## NCU02227 Acetylornithine deacetylase in Neurospora crassa

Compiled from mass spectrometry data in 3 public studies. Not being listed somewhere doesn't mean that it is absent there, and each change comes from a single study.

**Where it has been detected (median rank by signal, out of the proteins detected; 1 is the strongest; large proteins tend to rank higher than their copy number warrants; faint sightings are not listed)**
• mycelium [#1400 of 3600 (1 study)]
• cultured cells [#1500 of 3200 (2 studies, 1400 to 1500)]
• conidia [#2100 of 3600 (1 study)]